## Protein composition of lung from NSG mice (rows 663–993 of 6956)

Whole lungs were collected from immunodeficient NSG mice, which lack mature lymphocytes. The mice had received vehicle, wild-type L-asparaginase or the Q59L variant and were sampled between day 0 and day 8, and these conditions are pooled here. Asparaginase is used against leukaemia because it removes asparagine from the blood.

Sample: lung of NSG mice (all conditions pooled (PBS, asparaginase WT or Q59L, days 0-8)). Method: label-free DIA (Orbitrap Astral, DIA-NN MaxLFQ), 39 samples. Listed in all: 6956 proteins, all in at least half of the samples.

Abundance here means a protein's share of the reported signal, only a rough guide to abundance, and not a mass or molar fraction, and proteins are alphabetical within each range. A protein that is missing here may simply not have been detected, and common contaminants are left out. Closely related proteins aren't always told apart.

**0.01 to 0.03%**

| gene | protein name |
| --- | --- |
| Aars1 | Alanine--tRNA ligase, cytoplasmic |
| Abcd3 | ATP-binding cassette sub-family D member 3 |
| Abhd14b | Putative protein-lysine deacylase ABHD14B |
| Acads | Short-chain specific acyl-CoA dehydrogenase, mitochondrial |
| Acadvl | Very long-chain specific acyl-CoA dehydrogenase, mitochondrial |
| Acsl1 | Long-chain-fatty-acid--CoA ligase 1 |
| Acsl5 | Long-chain-fatty-acid--CoA ligase 5 |
| Acss1 | Acetyl-coenzyme A synthetase 2-like, mitochondrial |
| Adam10 | Disintegrin and metalloproteinase domain-containing protein 10 |
| Add1 | Alpha-adducin |
| Add3 | Gamma-adducin |
| Adk | Adenosine kinase |
| Adsl | Adenylosuccinate lyase |
| Adss2 | Adenylosuccinate synthetase isozyme 2 |
| Afdn | Afadin |
| Afg2a | ATPase family gene 2 protein homolog A |
| Agpat4 | 1-acyl-sn-glycerol-3-phosphate acyltransferase delta |
| Ahsa1 | Activator of 90 kDa heat shock protein ATPase homolog 1 |
| Aifm1 | Apoptosis-inducing factor 1, mitochondrial |
| Ak3 | GTP:AMP phosphotransferase AK3, mitochondrial |
| Akap12 | A-kinase anchor protein 12 |
| Akr1b1 | Aldo-keto reductase family 1 member B1 |
| Alcam | CD166 antigen |
| Aldh4a1 | Delta-1-pyrroline-5-carboxylate dehydrogenase, mitochondrial |
| Aldh7a1 | Alpha-aminoadipic semialdehyde dehydrogenase |
| Anp32b | Acidic leucine-rich nuclear phosphoprotein 32 family member B |
| Anxa11 | Annexin A11 |
| Ap2b1 | AP-2 complex subunit beta |
| Apcs | Serum amyloid P-component |
| Apeh | Acylamino-acid-releasing enzyme |
| Api5 | Apoptosis inhibitor 5 |
| Apmap | Adipocyte plasma membrane-associated protein |
| Apoh | Beta-2-glycoprotein 1 |
| Aqp5 | Aquaporin-5 |
| Arf6 | ADP-ribosylation factor 6 |
| Arpc3 | Actin-related protein 2/3 complex subunit 3 |
| Arrb1 | Beta-arrestin-1 |
| Asah1 | Acid ceramidase |
| Atp1b3 | Sodium/potassium-transporting ATPase subunit beta-3 |
| Atp2a3 | Sarcoplasmic/endoplasmic reticulum calcium ATPase 3 |
| Atp2b1 | Plasma membrane calcium-transporting ATPase 1 |
| Atp5me | ATP synthase F(0) complex subunit e, mitochondrial |
| Atp5mf | ATP synthase F(0) complex subunit f, mitochondrial |
| Atp5pb | ATP synthase peripheral stalk subunit b, mitochondrial |
| Atp5pd | ATP synthase peripheral stalk subunit d, mitochondrial |
| Atp5pf | ATP synthase peripheral stalk subunit F6, mitochondrial |
| Atp6v1b2 | V-type proton ATPase subunit B, brain isoform |
| BC034090 | cDNA sequence BC034090 |
| Blvra | Biliverdin reductase A |
| C1qbp | Complement component 1 Q subcomponent-binding protein, mitochondrial |
| C2cd5 | C2 domain-containing protein 5 |
| Cab39 | Calcium-binding protein 39 |
| Calu | Calumenin |
| Camk2d | Calcium/calmodulin-dependent protein kinase type II subunit delta |
| Capn1 | Calpain-1 catalytic subunit |
| Cast | Calpastatin |
| Cbx3 | Chromobox protein homolog 3 |
| Cct5 | T-complex protein 1 subunit epsilon |
| Cd44 | CD44 antigen |
| Cdh13 | Cadherin-13 |
| Cds2 | Phosphatidate cytidylyltransferase 2 |
| Cfb | Complement factor B |
| Cfh | Complement factor H |
| Cgn | Cingulin |
| Chia | Acidic mammalian chitinase |
| Ckap4 | Cytoskeleton-associated protein 4 |
| Cldn18 | Claudin-18 |
| Clta | Clathrin light chain A |
| Cltb | Clathrin light chain B |
| Cmpk1 | UMP-CMP kinase |
| Cmpk2 | UMP-CMP kinase 2, mitochondrial |
| Cnn3 | Calponin-3 |
| Cntn6 | Contactin-6 |
| Comt | Catechol O-methyltransferase |
| Copb2 | Coatomer subunit beta' |
| Copg1 | Coatomer subunit gamma-1 |
| Copz1 | Coatomer subunit zeta-1 |
| Cox7c | Cytochrome c oxidase subunit 7C, mitochondrial |
| Cpne1 | Copine-1 |
| Cpt1a | Carnitine O-palmitoyltransferase 1, liver isoform |
| Crk | Adapter molecule crk |
| Cstb | Cystatin-B |
| Ctnnb1 | Catenin beta-1 |
| Ctsz | Cathepsin Z |
| Cyba | Cytochrome b-245 light chain |
| Cyfip1 | Cytoplasmic FMR1-interacting protein 1 |
| Cyp2d22 | Cytochrome P450 |
| Cyth2 | Cytohesin-2 |
| Dad1 | Dolichyl-diphosphooligosaccharide--protein glycosyltransferase subunit DAD1 |
| Dars1 | Aspartate--tRNA ligase, cytoplasmic |
| Dcps | m7GpppX diphosphatase |
| Dctn1 | Dynactin subunit 1 |
| Dctn2 | Dynactin subunit 2 |
| Ddah1 | N(G),N(G)-dimethylarginine dimethylaminohydrolase 1 |
| Ddb1 | DNA damage-binding protein 1 |
| Ddx3x | ATP-dependent RNA helicase DDX3X |
| Dguok | Deoxyguanosine kinase, mitochondrial |
| Dhrs7 | Dehydrogenase/reductase SDR family member 7 |
| Dhx9 | ATP-dependent RNA helicase A |
| Diaph1 | Protein diaphanous homolog 1 |
| Dlst | Dihydrolipoyllysine-residue succinyltransferase component of 2-oxoglutarate dehydrogenase complex, mitochondrial |
| Dnaja2 | DnaJ homolog subfamily A member 2 |
| Dnajc3 | DnaJ homolog subfamily C member 3 |
| Dnpep | Aspartyl aminopeptidase |
| Dpp4 | Dipeptidyl peptidase 4 |
| Dync1i2 | Cytoplasmic dynein 1 intermediate chain 2 |
| Eci2 | Enoyl-CoA delta isomerase 2 |
| Eef1b | Elongation factor 1-beta |
| Eef1d | Elongation factor 1-delta |
| Eef1g | Elongation factor 1-gamma |
| Efemp1 | EGF-containing fibulin-like extracellular matrix protein 1 |
| Eif2s1 | Eukaryotic translation initiation factor 2 subunit 1 |
| Eif3a | Eukaryotic translation initiation factor 3 subunit A |
| Eif3j1/Eif3j2 | Eukaryotic translation initiation factor 3 subunit J-A |
| Eif3k | Eukaryotic translation initiation factor 3 subunit K |
| Eif3l | Eukaryotic translation initiation factor 3 subunit L |
| Eif4a2 | Eukaryotic initiation factor 4A-II |
| Eif4b | Eukaryotic translation initiation factor 4B |
| Eif4e | Eukaryotic translation initiation factor 4E |
| Eif4h | Eukaryotic translation initiation factor 4H |
| Elavl1 | ELAV-like protein 1 |
| Eln | Elastin |
| Eml2 | Echinoderm microtubule-associated protein-like 2 |
| Entpd1 | Ectonucleoside triphosphate diphosphohydrolase 1 |
| Epb42 | Protein 4.2 |
| Eprs1 | Bifunctional glutamate/proline--tRNA ligase |
| Etfdh | Electron transfer flavoprotein-ubiquinone oxidoreductase, mitochondrial |
| Evpl | Envoplakin |
| Exoc2 | Exocyst complex component 2 |
| Exoc5 | Exocyst complex component 5 |
| F13a1 | Coagulation factor XIII A chain |
| Fermt3 | Fermitin family homolog 3 |
| Fetub | Fetuin-B |
| Fhod1 | FH1/FH2 domain-containing protein 1 |
| Flii | Protein flightless-1 homolog |
| Flot2 | Flotillin-2 |
| Fn3krp | Ketosamine-3-kinase |
| Galk1 | Galactokinase |
| Gatd3 | Glutamine amidotransferase-like class 1 domain-containing protein 3, mitochondrial |
| Gda | Guanine deaminase |
| Glo1 | Lactoylglutathione lyase |
| Glrx3 | Glutaredoxin-3 |
| Gpx4 | Phospholipid hydroperoxide glutathione peroxidase GPX4 |
| Gstz1 | Maleylacetoacetate isomerase |
| Gucy1a1 | Guanylate cyclase soluble subunit alpha-1 |
| Gucy1b1 | Guanylate cyclase soluble subunit beta-1 |
| H1-1 | Histone H1.1 |
| H2-Q10 | H-2 class I histocompatibility antigen, Q10 alpha chain |
| H3-5/H3c1/H3c2/… | Histone H3.3C |
| Hdac1 | Histone deacetylase 1 |
| Hdgfl3 | Hepatoma-derived growth factor-related protein 3 |
| Hdhd2 | Haloacid dehalogenase-like hydrolase domain-containing protein 2 |
| Hdlbp | Vigilin |
| Hibch | 3-hydroxyisobutyryl-CoA hydrolase, mitochondrial |
| Hm13 | Signal peptide peptidase |
| Hmgb2 | High mobility group protein B2 |
| Hnrnph2 | Heterogeneous nuclear ribonucleoprotein H2 |
| Hnrnpul2 | Heterogeneous nuclear ribonucleoprotein U-like protein 2 |
| Hpcal1 | Hippocalcin-like protein 1 |
| Hsd17b10 | 3-hydroxyacyl-CoA dehydrogenase type-2 |
| Hsd17b12 | Very-long-chain 3-oxoacyl-CoA reductase |
| Hspa1b/Hspa1a | Heat shock 70 kDa protein 1B |
| Hyou1 | Hypoxia up-regulated protein 1 |
| Icam2 | Intercellular adhesion molecule 2 |
| Idh3a | Isocitrate dehydrogenase [NAD] subunit alpha, mitochondrial |
| Idh3b | Isocitrate dehydrogenase [NAD] subunit, mitochondrial |
| Ifitm3 | Interferon-induced transmembrane protein 3 |
| Igfbp7 | Insulin-like growth factor-binding protein 7 |
| Ipo5 | Importin-5 |
| Isg15 | Ubiquitin-like protein ISG15 |
| Itga2b | Integrin alpha-IIb |
| Itga8 | Integrin alpha-8 |
| Ivd | Isovaleryl-CoA dehydrogenase, mitochondrial |
| Kank3 | KN motif and ankyrin repeat domain-containing protein 3 |
| Khdrbs1 | KH domain-containing, RNA-binding, signal transduction-associated protein 1 |
| Khsrp | Far upstream element-binding protein 2 |
| Kif5b | Kinesin-1 heavy chain |
| Klc4 | Kinesin light chain 4 |
| Lama4 | Laminin subunit alpha-4 |
| Lbr | Delta(14)-sterol reductase LBR |
| Lgals3 | Galectin-3 |
| Loxl1 | Lysyl oxidase homolog 1 |
| Lpp | Lipoma-preferred partner homolog |
| Lrp1 | Prolow-density lipoprotein receptor-related protein 1 |
| Lrrc59 | Leucine-rich repeat-containing protein 59 |
| Lsp1 | Lymphocyte-specific protein 1 |
| Lyn | Tyrosine-protein kinase Lyn |
| Macroh2a2 | Core histone macro-H2A.2 |
| Maob | Amine oxidase [flavin-containing] B |
| Mapk1 | Mitogen-activated protein kinase 1 |
| Mapk3 | Mitogen-activated protein kinase 3 |
| Mapre1 | Microtubule-associated protein RP/EB family member 1 |
| Mapt | Microtubule-associated protein tau |
| Mbp | Myelin basic protein |
| Me1 | NADP-dependent malic enzyme |
| Mecp2 | Methyl-CpG-binding protein 2 |
| Mme | Neprilysin |
| Mpp1 | 55 kDa erythrocyte membrane protein |
| Mpst | 3-mercaptopyruvate sulfurtransferase |
| Mtdh | Protein LYRIC |
| Mthfd1 | C-1-tetrahydrofolate synthase, cytoplasmic |
| Mxra8 | Matrix remodeling-associated protein 8 |
| Myo6 | Unconventional myosin-VI |
| Myoc | Myocilin |
| Nampt | Nicotinamide phosphoribosyltransferase |
| Nap1l4 | Nucleosome assembly protein 1-like 4 |
| Napa | Alpha-soluble NSF attachment protein |
| Naxd | ATP-dependent (S)-NAD(P)H-hydrate dehydratase |
| Naxe | NAD(P)H-hydrate epimerase |
| Ncald | Neurocalcin-delta |
| Ndufa10 | NADH dehydrogenase [ubiquinone] 1 alpha subcomplex subunit 10, mitochondrial |
| Ndufa13 | NADH dehydrogenase [ubiquinone] 1 alpha subcomplex subunit 13 |
| Ndufb10 | NADH dehydrogenase [ubiquinone] 1 beta subcomplex subunit 10 |
| Nedd4 | E3 ubiquitin-protein ligase NEDD4 |
| Nedd8 | Ubiquitin-like protein NEDD8 |
| Nfib | Nuclear factor 1 B-type |
| Nid2 | Nidogen-2 |
| Nnt | NAD(P) transhydrogenase, mitochondrial |
| Npepps | Puromycin-sensitive aminopeptidase |
| Nptn | Neuroplastin |
| Nucb1 | Nucleobindin-1 |
| Nudc | Nuclear migration protein nudC |
| Nup93 | Nuclear pore complex protein Nup93 |
| Ocln | Occludin |
| Ola1 | Obg-like ATPase 1 |
| Otub1 | Ubiquitin thioesterase OTUB1 |
| Pabpc1 | Polyadenylate-binding protein 1 |
| Pafah1b1 | Platelet-activating factor acetylhydrolase IB subunit beta |
| Pak2 | Serine/threonine-protein kinase PAK 2 |
| Palld | Palladin |
| Palm | Paralemmin-1 |
| Pc | Pyruvate carboxylase, mitochondrial |
| Pccb | Propionyl-CoA carboxylase beta chain, mitochondrial |
| Pcdh1 | Protocadherin 1 |
| Pdcd6ip | Programmed cell death 6-interacting protein |
| Pdlim5 | PDZ and LIM domain protein 5 |
| Pfkl | ATP-dependent 6-phosphofructokinase, liver type |
| Pfkm | ATP-dependent 6-phosphofructokinase, muscle type |
| Pgm1 | Phosphoglucomutase-1 |
| Pgm2 | Phosphopentomutase |
| Pgp | Glycerol-3-phosphate phosphatase |
| Pitpna | Phosphatidylinositol transfer protein alpha isoform |
| Pmm2 | Phosphomannomutase 2 |
| Ppm1b | Protein phosphatase 1B |
| Ppm1f | Protein phosphatase 1F |
| Ppp1ca | Serine/threonine-protein phosphatase PP1-alpha catalytic subunit |
| Ppp3ca | Protein phosphatase 3 catalytic subunit alpha |
| Prdx3 | Thioredoxin-dependent peroxide reductase, mitochondrial |
| Prkaca | cAMP-dependent protein kinase catalytic subunit alpha |
| Prkcsh | Glucosidase 2 subunit beta |
| Prpf19 | Pre-mRNA-processing factor 19 |
| Prps2 | Ribose-phosphate pyrophosphokinase 2 |
| Psma2 | Proteasome subunit alpha type-2 |
| Psmb10 | Proteasome subunit beta type-10 |
| Psmb2 | Proteasome subunit beta type-2 |
| Psmb3 | Proteasome subunit beta type-3 |
| Psmb8 | Proteasome subunit beta type-8 |
| Psmc2 | 26S proteasome regulatory subunit 7 |
| Psmc3 | 26S proteasome regulatory subunit 6A |
| Psmc4 | 26S proteasome regulatory subunit 6B |
| Psmc5 | 26S proteasome regulatory subunit 8 |
| Psmd11 | 26S proteasome non-ATPase regulatory subunit 11 |
| Psmd14 | 26S proteasome non-ATPase regulatory subunit 14 |
| Psmd2 | 26S proteasome non-ATPase regulatory subunit 2 |
| Psmd3 | 26S proteasome non-ATPase regulatory subunit 3 |
| Rab18 | Ras-related protein Rab-18 |
| Rab21 | Ras-related protein Rab-21 |
| Rab5b | Ras-related protein Rab-5B |
| Rac1 | Ras-related C3 botulinum toxin substrate 1 |
| Rad23b | UV excision repair protein RAD23 homolog B |
| Rap1a | Ras-related protein Rap-1A |
| Rbbp9 | Serine hydrolase RBBP9 |
| Rbms1 | RNA-binding motif, single-stranded-interacting protein 1 |
| Rbmx | RNA-binding motif protein, X chromosome |
| Rbp1 | Retinol-binding protein 1 |
| Rnpep | Aminopeptidase B |
| Rpl10 | Large ribosomal subunit protein uL16 |
| Rpl30 | Large ribosomal subunit protein eL30 |
| Rpl38 | Large ribosomal subunit protein eL38 |
| Rps19 | Small ribosomal subunit protein eS19 |
| Rps25 | Small ribosomal subunit protein eS25 |
| Rps6ka3 | Ribosomal protein S6 kinase alpha-3 |
| Rrbp1 | Ribosome-binding protein 1 |
| S100a9 | Protein S100-A9 |
| Scarb2 | Lysosome membrane protein 2 |
| Scn7a | Sodium channel protein type 7 subunit alpha |
| Sdha | Succinate dehydrogenase [ubiquinone] flavoprotein subunit, mitochondrial |
| Sec22b | Vesicle-trafficking protein SEC22b |
| Sec31a | Protein transport protein Sec31A |
| Sec61b | Protein transport protein Sec61 subunit beta |
| Septin4 | Septin-4 |
| Septin9 | Septin-9 |
| Serbp1 | SERPINE1 mRNA-binding protein 1 |
| Serping1 | Plasma protease C1 inhibitor |
| Snrnp200 | U5 small nuclear ribonucleoprotein 200 kDa helicase |
| Snrpd2 | Small nuclear ribonucleoprotein Sm D2 |
| Snx6 | Sorting nexin-6 |
| Sod3 | Extracellular superoxide dismutase [Cu-Zn] |
| Spcs1 | Signal peptidase complex subunit 1 |
| Spcs3 | Signal peptidase complex subunit 3 |
| Spr | Sepiapterin reductase |
| Srsf1 | Serine/arginine-rich splicing factor 1 |
| Srsf6 | Serine/arginine-rich splicing factor 6 |
| Steap3 | Metalloreductase STEAP3 |
| Stmn1 | Stathmin |
| Stom | Stomatin |
| Stt3a | Dolichyl-diphosphooligosaccharide--protein glycosyltransferase subunit STT3A |
| Sub1 | Activated RNA polymerase II transcriptional coactivator p15 |
| Sucla2 | Succinate--CoA ligase [ADP-forming] subunit beta, mitochondrial |
| Suclg1 | Succinate--CoA ligase [ADP/GDP-forming] subunit alpha, mitochondrial |
| Swap70 | Switch-associated protein 70 |
| Syncrip | Heterogeneous nuclear ribonucleoprotein Q |
| Tcp1 | T-complex protein 1 subunit alpha |
| Tinagl1 | Tubulointerstitial nephritis antigen-like |
| Tmed10 | Transmembrane emp24 domain-containing protein 10 |
| Tmed9 | Transmembrane emp24 domain-containing protein 9 |
| Tmod3 | Tropomodulin-3 |
| Tnks1bp1 | 182 kDa tankyrase-1-binding protein |
| Tpd52l2 | Tumor protein D54 |
| Tsn | Translin |
| Ttll12 | Tubulin--tyrosine ligase-like protein 12 |
| Twf1 | Twinfilin-1 |
| Uggt1 | UDP-glucose:glycoprotein glucosyltransferase 1 |
| Ugp2 | UTP--glucose-1-phosphate uridylyltransferase |
| Vdac3 | Non-selective voltage-gated ion channel VDAC3 |
| Vps13c | Intermembrane lipid transfer protein VPS13C |
| Vps26a | Vacuolar protein sorting-associated protein 26A |
| Vps4b | Vacuolar protein sorting-associated protein 4B |
| Vwa5a | von Willebrand factor A domain-containing protein 5A |
| Washc5 | WASH complex subunit 5 |
| Ykt6 | Synaptobrevin homolog YKT6 |